## Mus musculus Ndufs8 NADH dehydrogenase [ubiquinone] iron-sulfur protein 8, mitochondrial (entries 1 to 226 of 453)

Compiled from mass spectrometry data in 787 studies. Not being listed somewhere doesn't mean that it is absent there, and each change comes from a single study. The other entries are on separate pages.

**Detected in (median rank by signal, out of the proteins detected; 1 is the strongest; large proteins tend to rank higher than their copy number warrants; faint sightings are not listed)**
  gastric epithelial cells	rank 180 of 4400 (1 study)
  right ventricle	rank 200 of 4800 (4 studies, 160 to 210)
  left ventricle	rank 200 of 4700 (6 studies, 100 to 310)
  heart	rank 180 of 3400 (37 studies, middle half 140 to 260)
  brown adipose tissue	rank 220 of 3800 (12 studies, middle half 190 to 280)
  kidney tubules	rank 310 of 6100 (2 studies, 290 to 330)
  cardiomyocytes	rank 170 of 1600 (4 studies, 93 to 220)
  skeletal muscle	rank 240 of 3200 (16 studies, middle half 200 to 340)
  heart infarct border zone	rank 230 of 2900 (1 study)
  cultured hippocampal neurons	rank 290 of 4400 (1 study)
  diaphragm	rank 360 of 6100 (1 study)
  adipose tissue	rank 380 of 6500 (1 study)
  primary hepatocytes	rank 330 of 4900 (2 studies, 78 to 580)
  Purkinje cells	rank 240 of 2600 (1 study)
  large intestine	rank 400 of 7300 (1 study)
  extensor digitorum longus muscle	rank 280 of 3400 (2 studies, 220 to 340)
  heart left ventricle	rank 260 of 2500 (8 studies, middle half 220 to 320)
  skeletal muscle fibers	rank 200 of 1500 (3 studies, 86 to 710)
  corpus callosum	rank 380 of 5100 (2 studies, 280 to 500)
  muscle	rank 320 of 3500 (3 studies, 220 to 460)
  left atrium	rank 410 of 5300 (2 studies, 400 to 420)
  brain endothelial cells	rank 370 of 4300 (5 studies, 150 to 660)
  gonadal adipose tissue	rank 460 of 6400 (1 study)
  intestinal epithelial cells	rank 500 of 7300 (1 study)
  tibialis anterior muscle	rank 260 of 1900 (4 studies, 160 to 300)
  thalamus	rank 440 of 5200 (2 studies, 370 to 510)
  right atrium	rank 470 of 5500 (2 studies, 410 to 530)
  soleus muscle	rank 330 of 2700 (9 studies, middle half 210 to 380)
  spinal cord	rank 380 of 3400 (4 studies, 360 to 1600)
  astrocytes	rank 550 of 6800 (2 studies, 300 to 810)
  dorsal root ganglion	rank 600 of 7900 (3 studies, 550 to 1200)
  pancreatic beta cells	rank 350 of 2700 (2 studies, 150 to 550)
  kidney	rank 490 of 4800 (28 studies, middle half 390 to 660)
  hypothalamus	rank 520 of 5000 (8 studies, middle half 440 to 760)
  gastrocnemius muscle	rank 350 of 2300 (8 studies, middle half 250 to 420)
  small intestine	rank 580 of 6000 (2 studies, 270 to 890)
  liver-recruited macrophages	rank 540 of 4600 (1 study)
  mast cells	rank 660 of 6600 (1 study)
  stomach	rank 720 of 7700 (3 studies, 330 to 760)
  cerebellum	rank 620 of 5500 (9 studies, middle half 380 to 870)
  pancreas	rank 720 of 7400 (2 studies, 550 to 900)
  triceps brachii muscle	rank 400 of 2000 (1 study)
  hippocampus	rank 570 of 4100 (48 studies, middle half 400 to 800)
  dentate gyrus	rank 550 of 3800 (2 studies, 160 to 940)
  aortic root	rank 440 of 2400 (1 study)
  sperm	rank 590 of 4200 (3 studies, 460 to 730)
  olfactory bulb	rank 560 of 3600 (3 studies, 250 to 860)
  pancreatic cancer cells	rank 800 of 7100 (1 study)
  circle of Willis	rank 600 of 4000 (1 study)
  pancreatic islets	rank 720 of 5700 (6 studies, 520 to 1500)
  small intestine epithelium	rank 620 of 4200 (2 studies, 470 to 770)
  kidney glomerulus	rank 900 of 8800 (1 study)
  hippocampal neurons	rank 820 of 7300 (2 studies, 280 to 1400)
  muscle-tendon junction	rank 560 of 3400 (1 study)
  gonadal white adipocytes	rank 850 of 7600 (1 study)
  brain	rank 660 of 4400 (43 studies, middle half 370 to 840)
  quadriceps muscle	rank 560 of 3100 (3 studies, 300 to 1000)
  hippocampal CA pyramidal cell layer	rank 620 of 3800 (1 study)
  flexor digitorum brevis muscle	rank 410 of 1700 (1 study)
  striatum	rank 720 of 4900 (10 studies, middle half 620 to 830)
  cortex	rank 600 of 3400 (4 studies, 480 to 640)
  cerebral cortex	rank 710 of 4500 (15 studies, middle half 600 to 950)
  primary myoblasts	rank 760 of 5000 (2 studies, 330 to 1200)
  jejunum	rank 720 of 4500 (4 studies, 680 to 1800)
  cerebral microvessels	rank 510 of 2300 (1 study)
  frontal cortex	rank 700 of 4200 (3 studies, 280 to 900)
  colon epithelial cells	rank 830 of 5800 (4 studies, 480 to 1100)
  intestine	rank 850 of 6000 (4 studies, 210 to 2500)
  subcutaneous white adipose tissue	rank 850 of 6100 (3 studies, 400 to 960)
  dentate gyrus granule cell layer	rank 680 of 3700 (1 study)
  ventral tegmental area	rank 640 of 3200 (1 study)
  thymus	rank 1000 of 7800 (3 studies, 940 to 1500)
  glomeruli	rank 1100 of 9700 (1 study)
  neural retina	rank 910 of 6200 (2 studies, 880 to 940)
  submandibular gland	rank 720 of 3900 (1 study)
  calvarial osteoblasts	rank 810 of 4800 (1 study)
  proximal colon	rank 930 of 5900 (1 study)
  prefrontal cortex	rank 920 of 5600 (4 studies, 570 to 1200)
  nucleus accumbens	rank 510 of 1700 (4 studies, 450 to 2100)
  kidney (Mus musculus with Mouse kidney parvovirus)	rank 570 of 2100 (1 study)
  hepatocytes	rank 790 of 3900 (5 studies, 54 to 1000)
  caudate putamen	rank 480 of 1500 (1 study)
  ventral mesencephalon	rank 480 of 1500 (1 study)
  medial forebrain bundle	rank 490 of 1500 (1 study)
  marginal zone B cells	rank 890 of 4900 (1 study)
  splenic marginal zone B cells	rank 900 of 4900 (1 study)
  distal colon	rank 990 of 6000 (1 study)
  liver	rank 890 of 4800 (91 studies, middle half 620 to 1100)
  KP-1 cells	rank 780 of 3600 (1 study)
  primary neurons	rank 1300 of 9200 (1 study)
  epididymal white adipose tissue	rank 920 of 4800 (5 studies, 520 to 2400)
  hematopoietic progenitor cells	rank 1100 of 6600 (1 study)
  renal proximal tubule cells	rank 620 of 2000 (1 study)
  neuroblastoma tumor	rank 1300 of 8200 (2 studies, 1000 to 1500)
  retina	rank 770 of 3000 (16 studies, middle half 630 to 1100)
  peritoneal macrophages	rank 1200 of 6800 (1 study)
  sublingual gland	rank 880 of 3900 (1 study)
  sciatic nerve	rank 1100 of 6400 (5 studies, 830 to 1800)
  glomerulus	rank 930 of 4200 (5 studies, 260 to 1000)
  intestinal organoids	rank 970 of 4600 (3 studies, 810 to 1300)
  hematopoietic stem cells	rank 1000 of 5100 (2 studies, 600 to 1500)
  rectus femoris muscle	rank 760 of 2700 (1 study)
  MIN6 cells	rank 1300 of 8300 (1 study)
  C2C12 myotubes	rank 900 of 3700 (4 studies, 460 to 1400)
  skin	rank 1100 of 5500 (2 studies, 990 to 1200)
  Hepa 1-6 cells	rank 1200 of 6100 (2 studies, 830 to 1500)
  RAW264.7 cells	rank 1000 of 4900 (5 studies, 540 to 1700)
  IMG microglial cells	rank 1300 of 7700 (2 studies, 1100 to 1500)
  Hoxb8-FL cells	rank 780 of 2600 (1 study)
  medial prefrontal cortex	rank 750 of 2400 (1 study)
  colon epithelium (Mus musculus with Citrobacter rodentium)	rank 1200 of 6300 (1 study)
  aorta	rank 980 of 4000 (4 studies, 620 to 2600)
  tendon	rank 930 of 3600 (1 study)
  KPK cells	rank 950 of 3700 (1 study)
  cortical GFP-negative cells	rank 1000 of 3900 (2 studies, 860 to 1100)
  microglia	rank 1200 of 6000 (9 studies, middle half 1100 to 2100)
  pelvis	rank 1300 of 6100 (1 study)
  cecum	rank 1100 of 4200 (1 study)
  J774A.1 cells	rank 1300 of 5900 (1 study)
  kidney cortex	rank 680 of 1700 (1 study)
  spleen	rank 1400 of 7000 (10 studies, middle half 1100 to 1900)
  ileum	rank 1300 of 6100 (1 study)
  ovary	rank 1400 of 6900 (2 studies, 1300 to 1500)
  paw skin	rank 1400 of 6900 (2 studies, 1200 to 1700)
  bone marrow	rank 1500 of 7600 (2 studies, 1400 to 1600)
  forebrain	rank 1200 of 4700 (2 studies)
  γδT17 cells	rank 1400 of 6100 (1 study)
  fetal liver HSPCs	rank 1100 of 3800 (1 study)
  C2C12 cells	rank 1400 of 6100 (2 studies, 790 to 2000)
  Paneth cells	rank 1200 of 4600 (1 study)
  pancreatic epithelial cells	rank 1300 of 5400 (1 study)
  motor cortex	rank 830 of 2100 (1 study)
  muscle satellite cells	rank 950 of 2700 (1 study)
  cone photoreceptors	rank 610 of 1100 (1 study)
  Y1 cells	rank 1100 of 3400 (1 study)
  inhibitory forebrain neurons	rank 1100 of 3800 (1 study)
  iKras PDAC cells	rank 1300 of 5100 (1 study)
  forearm bone	rank 1500 of 6400 (1 study)
  CD4+ T cells	rank 1500 of 6600 (8 studies, middle half 1400 to 1600)
  macrophages	rank 1400 of 5500 (2 studies, 1200 to 1500)
  splenic red pulp macrophages	rank 1500 of 6400 (1 study)
  Paneth cells (Mus musculus with Salmonella enterica)	rank 1300 of 4600 (1 study)
  Neuro-2a cells	rank 1600 of 6900 (3 studies, 1300 to 2500)
  cortical astrocytes	rank 1200 of 3900 (2 studies, 750 to 1700)
  femur	rank 1500 of 6200 (1 study)
  liver sinusoidal endothelial cells	rank 1600 of 6500 (1 study)
  embryonic cerebral cortex	rank 1600 of 6200 (2 studies, 1100 to 2000)
  reticulocytes	rank 910 of 2000 (1 study)
  cortical cultures	rank 1300 of 4200 (1 study)
  subcutaneous adipose tissue	rank 1600 of 6200 (2 studies, 1300 to 1900)
  colon	rank 1200 of 3700 (10 studies, middle half 990 to 1500)
  intestinal smooth muscle	rank 640 of 960 (1 study)
  cortical neurons	rank 1500 of 4900 (9 studies, middle half 1000 to 1500)
  Hoxb8-derived macrophages	rank 1500 of 5100 (2 studies, 700 to 2300)
  intestinal crypts	rank 1300 of 3800 (2 studies, 1100 to 1500)
  cortical cultures (Mus musculus with Human alphaherpesvirus 1)	rank 1400 of 4100 (1 study)
  leukemia stem cells	rank 1700 of 6100 (2 studies, 1300 to 2100)
  round spermatids	rank 1700 of 6100 (2 studies, 1300 to 2100)
  testis	rank 1600 of 5500 (8 studies, middle half 1600 to 1900)
  intestinal crypt (Paneth cell-enriched)	rank 690 of 1000 (1 study)
  forepaw	rank 1300 of 3500 (1 study)
  cortico-hippocampal neurons	rank 1400 of 3800 (1 study)
  3T3-L1 adipocytes	rank 1000 of 2200 (1 study)
  visceral adipose tissue	rank 1800 of 6300 (2 studies, 1500 to 2000)
  hippocampal slice culture	rank 940 of 1800 (1 study)
  mixed forebrain culture	rank 1300 of 3300 (1 study)
  thoracic aorta	rank 1500 of 4400 (2 studies, 550 to 2400)
  oocytes	rank 1400 of 3600 (4 studies, 810 to 1600)
  lung	rank 1700 of 5700 (18 studies, middle half 1300 to 2200)
  back skin	rank 1400 of 3600 (1 study)
  activated B cells	rank 2000 of 7800 (2 studies, 1100 to 2900)
  colon enterocytes	rank 900 of 1500 (1 study)
  lacrimal gland	rank 900 of 1500 (1 study)
  colon (Mus musculus with Citrobacter rodentium)	rank 1600 of 4700 (1 study)
  blood basophils	rank 1400 of 3700 (1 study)
  N9 microglia	rank 1900 of 6300 (1 study)
  immortalized bone marrow-derived macrophages	rank 1600 of 4400 (5 studies, 890 to 2800)
  pericytes	rank 1700 of 5000 (1 study)
  NSC-34 cells	rank 1900 of 6300 (1 study)
  preCFU-E bone marrow progenitors	rank 1600 of 4400 (1 study)
  Hoxb8 progenitor cells	rank 1700 of 4800 (1 study)
  NCU10K cells	rank 1500 of 3600 (1 study)
  neural stem cells	rank 1500 of 3600 (4 studies, 840 to 2700)
  T cells	rank 1900 of 6100 (3 studies, 1800 to 3400)
  CD8+ T cells	rank 2000 of 6600 (13 studies, middle half 1500 to 2300)
  muscle stem cells	rank 1900 of 5900 (2 studies, 1600 to 2300)
  pancreatic cancer organoids	rank 1800 of 5100 (1 study)
  mIMCD-3 cells	rank 1800 of 5100 (2 studies, 1400 to 2100)
  fibroblasts	rank 2000 of 6400 (2 studies, 1800 to 2200)
  somites	rank 2200 of 7500 (1 study)
  Th17 cells	rank 1700 of 4600 (2 studies, 1400 to 2100)
  embryonic fibroblasts	rank 2000 of 6400 (23 studies, middle half 1600 to 2800)
  BV-2 cells	rank 2000 of 6200 (3 studies, 1400 to 3400)
  spleen B cells	rank 2000 of 5900 (2 studies, 1500 to 2500)
  kidney medullary cells	rank 1700 of 4200 (1 study)
  osteoclasts	rank 1500 of 3400 (1 study)
  colon absorptive progenitor cells	rank 1100 of 1600 (1 study)
  cardiac outflow tract	rank 2100 of 6200 (1 study)
  spinal cord macrophages	rank 2400 of 8400 (1 study)
  anterior presomitic mesoderm	rank 2300 of 7500 (1 study)
  induced regulatory T cells	rank 1700 of 3800 (1 study)
  AML12 cells	rank 2100 of 5800 (2 studies, 1800 to 2400)
  colon crypt stem cells	rank 1100 of 1600 (1 study)
  forebrain excitatory neurons	rank 1900 of 4700 (1 study)
  bone marrow-derived macrophages	rank 2100 of 6100 (9 studies, middle half 1600 to 2400)
  blood progenitor cells	rank 2500 of 8300 (1 study)
  cortical neurons (Mus musculus with West Nile virus)	rank 1900 of 4800 (1 study)
  spleen T cells	rank 1600 of 3300 (1 study)
  morula	rank 1800 of 4300 (2 studies, 740 to 2900)
  oocytes and preimplantation embryos	rank 1400 of 2600 (1 study)
  alveolar type 2 cells	rank 1700 of 3700 (1 study)
  prostate	rank 1600 of 3100 (2 studies, 1200 to 1900)
  granulosa cells	rank 1600 of 3200 (1 study)
  Th2 cells	rank 2400 of 7200 (2 studies, 2100 to 2700)
  naive CD4+ T cells	rank 1800 of 3800 (3 studies, 1000 to 1900)
  podocytes	rank 2500 of 7400 (1 study)
  retinal progenitor cells	rank 2000 of 4700 (1 study)
  late 1-cell embryo	rank 2100 of 5200 (2 studies)
  alveolar macrophages	rank 1800 of 4000 (1 study)
  posterior presomitic mesoderm	rank 2500 of 7400 (1 study)
  calvaria	rank 2000 of 4600 (1 study)
  reprogrammed hepatocytes	rank 1800 of 3800 (1 study)
  lymph node T cells	rank 2500 of 7000 (1 study)
  RAW264.7 cells (Mus musculus with Streptococcus suis)	rank 1600 of 2800 (1 study)
  EpH4 cells	rank 1300 of 1800 (1 study)
  spinal cord neural stem cells	rank 2200 of 5400 (1 study)